== Homo sapiens IGHV3-64 – Immunoglobulin heavy variable 3-64 ==

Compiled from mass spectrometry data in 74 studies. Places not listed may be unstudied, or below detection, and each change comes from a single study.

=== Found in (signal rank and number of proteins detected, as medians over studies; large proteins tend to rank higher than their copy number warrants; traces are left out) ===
  drain fluid — #230 of 1500 (1 study)
  seroma fluid — #130 of 210 (1 study)
  blood plasma — #190 of 410 (26 studies, middle half 150 to 240)
  blood serum — #190 of 400 (16 studies, middle half 160 to 210)
  follicular fluid — #300 of 980 (1 study)
  blood plasma (Homo sapiens with Severe acute respiratory syndrome coronavirus 2) — #200 of 290 (1 study)
  feces — #300 of 610 (1 study)
  surgical drain fluid — #540 of 1700 (1 study)
  aqueous humor — #370 of 780 (3 studies, 320 to 590)
  tear fluid — #620 of 2100 (4 studies, 290 to 840)
  blood — #440 of 950 (1 study)
  cerebrospinal fluid — #600 of 1300 (4 studies, 500 to 860)
  carotid atherosclerotic plaque — #1200 of 4400 (1 study)
  skull — #1100 of 3300 (1 study)
  urine — #940 of 2100 (2 studies, 410 to 1500)
  bronchoalveolar lavage fluid — #1300 of 3200 (2 studies, 420 to 2100)
  sputum — #1200 of 1800 (1 study)
  aortic valve — #1800 of 3800 (1 study)
  myocardium — #4000 of 6000 (1 study)
  colorectal tumor — #6500 of 10000 (1 study)

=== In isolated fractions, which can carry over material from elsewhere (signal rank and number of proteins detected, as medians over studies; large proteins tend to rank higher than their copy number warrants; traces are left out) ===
  blood plasma, depleted of abundant proteins — #300 of 1400 (2 studies, 160 to 440)

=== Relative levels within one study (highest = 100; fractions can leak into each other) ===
  fractions of blood plasma: whole 100, extracellular vesicles 16

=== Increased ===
  biliary atresia vs healthy controls, in blood plasma of infants: 1.9× (n=9)
  non-peripartum cardiomyopathy vs healthy donors, in left ventricular myocardium of adult women: 1.7× (n=4)
  recipients 4 weeks after transplantation vs donors before transplantation, in urine of people in living kidney transplantation: 1.8× (n=23)
  reconditioning with whole blood vs decellularized, in tissue-engineered human veins: 4.5× (n=15)

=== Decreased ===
  future preeclampsia vs uncomplicated pregnancy, in serum from women in the first trimester of pregnancy: 1.6× (n=30)

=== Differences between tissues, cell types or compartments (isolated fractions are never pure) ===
  extracellular vesicles vs neat plasma, in Homo sapiens blood plasma: 7× higher (n=2, technical repeats)